**TT10 (Laccase-15) in Arabidopsis thaliana [Q84J37]**

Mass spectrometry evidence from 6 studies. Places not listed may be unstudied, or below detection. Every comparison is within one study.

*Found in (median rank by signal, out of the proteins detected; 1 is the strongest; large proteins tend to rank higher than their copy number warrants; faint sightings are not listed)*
• seed | no. 770 of 7800 (1 study)
• dry seed | no. 1200 of 2800 (1 study)
• seedling | no. 3400 of 5800 (2 studies, 3200 to 3600)

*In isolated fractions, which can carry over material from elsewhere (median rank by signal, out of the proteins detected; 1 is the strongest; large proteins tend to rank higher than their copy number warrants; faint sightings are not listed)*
• seed, monosomes | no. 1600 of 6300 (1 study)

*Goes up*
• seeds of Arabidopsis thaliana accession Cvi-0 vs seeds of Arabidopsis thaliana accession Col-0 | Cvi-0 vs Col-0, imbibed seeds, polysomal fraction | 2.3x (n=3)

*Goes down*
• whole seedlings of Arabidopsis thaliana Col-0 grown 3 days in the dark | 72 h white light vs 0 h (etiolated) | 2.7x (n=3)
• whole seedlings of Arabidopsis thaliana Col-0 grown 3 days in the dark | 96 h white light vs 0 h (etiolated) | 3.9x (n=3)
• 8-day-old dark-grown seedlings of Arabidopsis thaliana | lon1-1 mutant vs wild type Col-0 | 1.6x (n=3)